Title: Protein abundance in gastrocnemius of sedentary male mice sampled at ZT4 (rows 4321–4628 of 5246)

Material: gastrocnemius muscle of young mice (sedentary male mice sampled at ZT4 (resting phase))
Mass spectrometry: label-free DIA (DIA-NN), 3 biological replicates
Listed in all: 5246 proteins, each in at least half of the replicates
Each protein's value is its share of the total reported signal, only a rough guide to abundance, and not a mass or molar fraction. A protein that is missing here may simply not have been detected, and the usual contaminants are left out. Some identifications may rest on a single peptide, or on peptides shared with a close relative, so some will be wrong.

4321. Ndrg3  1.1 ppm
4322. Wdr82  1.1 ppm
4323. Vma21  1.1 ppm
4324. Bltp2  1.1 ppm
4325. Fip1l1  1.1 ppm
4326. Vti1b  1.1 ppm
4327. Scaf4  1.1 ppm
4328. Ppp2r3d  1.1 ppm
4329. Rac2  1.1 ppm
4330. Tbc1d22a  1.1 ppm
4331. Smug1  1.1 ppm
4332. Neurl1  1.1 ppm
4333. Tango6  1.1 ppm
4334. Snx17  1.1 ppm
4335. Ldah  1.1 ppm
4336. Prkag2  1.1 ppm
4337. Dnajc16  1.1 ppm
4338. Vamp2  1.1 ppm
4339. Slc1a5  1.1 ppm
4340. Tbcc  1.1 ppm
4341. C6  1.1 ppm
4342. Nup43  1.1 ppm
4343. Procr  1.1 ppm
4344. Dennd10  1.1 ppm
4345. Commd7  1.1 ppm
4346. Hsd11b1  1.1 ppm
4347. Gatd1  1.1 ppm
4348. Hectd4  1.1 ppm
4349. Fbxo7  1.1 ppm
4350. Thyn1  1.1 ppm
4351. Rcc2  1.1 ppm
4352. Nasp  1.1 ppm
4353. Sort1  1.1 ppm
4354. Nhp2  1.1 ppm
4355. Gopc  1.1 ppm
4356. Crlf3  1.1 ppm
4357. Chchd4  1.1 ppm
4358. Fibp  1.1 ppm
4359. Trim7  1.1 ppm
4360. Gnpnat1  1.1 ppm
4361. Pex12  1.1 ppm
4362. Cux1  1.1 ppm
4363. Prpf6  1.1 ppm
4364. Ik  1.1 ppm
4365. Lims2  1.1 ppm
4366. Vezt  1.1 ppm
4367. Tceal5  1 ppm
4368. F13b  1 ppm
4369. Homer2  1 ppm
4370. Nherf1  1 ppm
4371. Osbpl8  1 ppm
4372. Gpr89  1 ppm
4373. Cobll1  1 ppm
4374. Fmnl3  1 ppm
4375. Cox11  1 ppm
4376. Acy3  1 ppm
4377. Tmem214  1 ppm
4378. Znf622  1 ppm
4379. Zranb2  1 ppm
4380. Eif4ebp1  1 ppm
4381. Stau1  1 ppm
4382. Prmt3  1 ppm
4383. Cnst  1 ppm
4384. Nbeal1  1 ppm
4385. Polr1c  1 ppm
4386. Vps39  1 ppm
4387. Nek3  1 ppm
4388. Dmpk  1 ppm
4389. Commd1  1 ppm
4390. Dctpp1  1 ppm
4391. Mtmr14  1 ppm
4392. Dipk1a  1 ppm
4393. Itgb6  1 ppm
4394. Commd5  1 ppm
4395. Rnf166  1 ppm
4396. Nedd1  1 ppm
4397. Elp4  1 ppm
4398. Tpmt  1 ppm
4399. Gpat3  1 ppm
4400. Pigu  0.99 ppm
4401. Cnot9  0.99 ppm
4402. Scn7a  0.99 ppm
4403. Paip2  0.99 ppm
4404. Ppp1r3c  0.99 ppm
4405. Map4k5  0.99 ppm
4406. Cnpy4  0.99 ppm
4407. Alg9  0.99 ppm
4408. Urgcp  0.98 ppm
4409. Rabif  0.98 ppm
4410. Rela  0.98 ppm
4411. Snx4  0.98 ppm
4412. Mdga1  0.97 ppm
4413. Fhip1b  0.97 ppm
4414. Spon1  0.97 ppm
4415. Wipi1  0.97 ppm
4416. Impact  0.97 ppm
4417. Nufip2  0.96 ppm
4418. Numb  0.96 ppm
4419. Igkv5-39  0.96 ppm
4420. Ube2j1  0.96 ppm
4421. Fam20b  0.96 ppm
4422. Ghdc  0.96 ppm
4423. Pik3cb  0.96 ppm
4424. Ig heavy chain V region AC38 205.12 (P06330)  0.96 ppm
4425. Mup2  0.96 ppm
4426. Mef2d  0.95 ppm
4427. Clec2d  0.95 ppm
4428. Iglv2  0.95 ppm
4429. Asb11  0.95 ppm
4430. Vps51  0.95 ppm
4431. Lifr  0.95 ppm
4432. Itpkb  0.95 ppm
4433. Tjp2  0.95 ppm
4434. Ccdc167  0.95 ppm
4435. Slc7a6  0.94 ppm
4436. Phaf1  0.94 ppm
4437. Smap1  0.94 ppm
4438. Dnm1  0.94 ppm
4439. Srgap2  0.94 ppm
4440. Nemf  0.94 ppm
4441. Mtfmt  0.93 ppm
4442. Acot11  0.93 ppm
4443. Orc4  0.93 ppm
4444. Dtx3l  0.93 ppm
4445. Ralgapb  0.93 ppm
4446. Csrp2  0.93 ppm
4447. Ces2c  0.92 ppm
4448. Smim11  0.92 ppm
4449. Nabp2/Nabp1  0.92 ppm
4450. Tssc4  0.92 ppm
4451. Sumf2  0.92 ppm
4452. Cd44  0.92 ppm
4453. Rgcc  0.92 ppm
4454. Cdip1  0.92 ppm
4455. Naa30  0.92 ppm
4456. Fgf1  0.92 ppm
4457. Ipo11  0.91 ppm
4458. Pex10  0.91 ppm
4459. COA4  0.91 ppm
4460. Plpp7  0.91 ppm
4461. Uncharacterized protein C15orf61 homolog (Q0VG49)  0.9 ppm
4462. Ilrun  0.9 ppm
4463. Pkig  0.9 ppm
4464. Ccdc50  0.9 ppm
4465. Cul4b  0.89 ppm
4466. Nars2  0.89 ppm
4467. Hdhd3  0.89 ppm
4468. Mark3  0.89 ppm
4469. Smg1  0.89 ppm
4470. Srsf11  0.89 ppm
4471. Hax1  0.89 ppm
4472. Cask  0.89 ppm
4473. Mical1  0.88 ppm
4474. Mup20  0.88 ppm
4475. Aqp4  0.88 ppm
4476. Sf3a2  0.88 ppm
4477. Upf3b  0.88 ppm
4478. Acap2  0.88 ppm
4479. Pip5k1c  0.88 ppm
4480. Vps52  0.88 ppm
4481. Cpn2  0.88 ppm
4482. Tspan9  0.88 ppm
4483. Washc5  0.87 ppm
4484. Fam120b  0.87 ppm
4485. Dop1b  0.87 ppm
4486. Glutaredoxin-like protein C5orf63 homolog (Q9CWB7)  0.87 ppm
4487. Ddx28  0.87 ppm
4488. Nup107  0.86 ppm
4489. Pde7a  0.86 ppm
4490. Bltp3a  0.86 ppm
4491. Armh3  0.86 ppm
4492. Tbc1d10b  0.85 ppm
4493. Gigyf2  0.84 ppm
4494. Twsg1  0.84 ppm
4495. Gsta3  0.84 ppm
4496. Iah1  0.83 ppm
4497. Sphk2  0.83 ppm
4498. Dera  0.83 ppm
4499. Stard10  0.83 ppm
4500. Igfbp7  0.83 ppm
4501. Apom  0.83 ppm
4502. Otulin  0.82 ppm
4503. Epb42  0.82 ppm
4504. Nelfcd  0.82 ppm
4505. Rimoc1  0.82 ppm
4506. Bcas1  0.82 ppm
4507. Umad1  0.81 ppm
4508. Ppm1k  0.81 ppm
4509. Mzt1  0.81 ppm
4510. Dpysl4  0.81 ppm
4511. Lrsam1  0.81 ppm
4512. Cpsf3  0.81 ppm
4513. Tmem147  0.81 ppm
4514. Znf598  0.81 ppm
4515. Trafd1  0.81 ppm
4516. Cadm3  0.81 ppm
4517. Erlin1  0.8 ppm
4518. Pds5a  0.8 ppm
4519. Pofut1  0.8 ppm
4520. Sirt4  0.79 ppm
4521. Lrrc8a  0.79 ppm
4522. Aldh16a1  0.79 ppm
4523. Ptprm  0.79 ppm
4524. Lyve1  0.79 ppm
4525. Gfpt1  0.78 ppm
4526. Appl2  0.78 ppm
4527. Tspan15  0.78 ppm
4528. Gvin1  0.78 ppm
4529. Egln1  0.78 ppm
4530. Wfdc1  0.78 ppm
4531. Fam50a  0.78 ppm
4532. Abhd10  0.77 ppm
4533. Icam2  0.77 ppm
4534. Lrig1  0.77 ppm
4535. Adissp  0.77 ppm
4536. Engase  0.76 ppm
4537. Ap4b1  0.76 ppm
4538. Yipf4  0.76 ppm
4539. Ccar1  0.76 ppm
4540. Gpr180  0.76 ppm
4541. Acbd6  0.76 ppm
4542. Ergic2  0.76 ppm
4543. Lipt1  0.75 ppm
4544. Ssc5d  0.75 ppm
4545. R3hdm2  0.75 ppm
4546. Fuom  0.75 ppm
4547. Zw10  0.75 ppm
4548. Pdcd2l  0.75 ppm
4549. Pi16  0.74 ppm
4550. Foxred1  0.74 ppm
4551. Plin2  0.74 ppm
4552. B4gat1  0.74 ppm
4553. Vat1l  0.74 ppm
4554. Ascc1  0.74 ppm
4555. Nhlrc3  0.74 ppm
4556. Ube2a  0.74 ppm
4557. Ig kappa chain V-III region PC 2880/PC 1229 (P01654)  0.73 ppm
4558. Arl6ip1  0.73 ppm
4559. Ppcdc  0.73 ppm
4560. Dnajc2  0.73 ppm
4561. Prpf3  0.73 ppm
4562. Maea  0.72 ppm
4563. Ddx18  0.72 ppm
4564. Ahctf1  0.72 ppm
4565. Taok1  0.72 ppm
4566. Tmem263  0.71 ppm
4567. Cnrip1  0.71 ppm
4568. Ccnyl1  0.71 ppm
4569. Ap1s1  0.71 ppm
4570. Myo15a  0.71 ppm
4571. Plcd3  0.71 ppm
4572. Hs1bp3  0.71 ppm
4573. Cpsf1  0.71 ppm
4574. Trak1  0.71 ppm
4575. Wsb2  0.7 ppm
4576. Mme  0.7 ppm
4577. Gstm6  0.7 ppm
4578. Git1  0.7 ppm
4579. Thoc6  0.7 ppm
4580. Ptpn12  0.7 ppm
4581. Dnajb6  0.7 ppm
4582. Snupn  0.7 ppm
4583. Psat1  0.69 ppm
4584. Dnaaf10  0.69 ppm
4585. Sympk  0.69 ppm
4586. Atp1b4  0.69 ppm
4587. Uck1  0.69 ppm
4588. Usp46  0.69 ppm
4589. Rab4b  0.69 ppm
4590. Plscr3  0.68 ppm
4591. Nfic  0.68 ppm
4592. Slc8a1  0.68 ppm
4593. Nek6  0.68 ppm
4594. Rpap1  0.68 ppm
4595. Ralbp1  0.68 ppm
4596. Slc9a1  0.68 ppm
4597. Swap70  0.67 ppm
4598. Nup58  0.67 ppm
4599. Prpf4  0.67 ppm
4600. Sgpp1  0.67 ppm
4601. Nob1  0.67 ppm
4602. Angel2  0.67 ppm
4603. UPF0690 protein C1orf52 homolog (Q9CWU4)  0.66 ppm
4604. Vwa7  0.66 ppm
4605. Angptl2  0.66 ppm
4606. Trappc2  0.66 ppm
4607. Mcrip2  0.66 ppm
4608. Ubtf  0.66 ppm
4609. Commd4  0.66 ppm
4610. Nup35  0.66 ppm
4611. Cstf1  0.66 ppm
4612. Clec10a  0.66 ppm
4613. Nme6  0.66 ppm
4614. Nckipsd  0.65 ppm
4615. Tsen34  0.65 ppm
4616. Ciao2a  0.65 ppm
4617. Arpin  0.65 ppm
4618. Ahcyl2  0.65 ppm
4619. Bcas2  0.65 ppm
4620. Kcp  0.64 ppm
4621. Exosc6  0.64 ppm
4622. Lrrc40  0.64 ppm
4623. Larp4  0.64 ppm
4624. 6430571L13Rik  0.64 ppm
4625. Cpne2  0.64 ppm
4626. Tmem87a  0.64 ppm
4627. Tdrkh  0.63 ppm
4628. Smpd1  0.63 ppm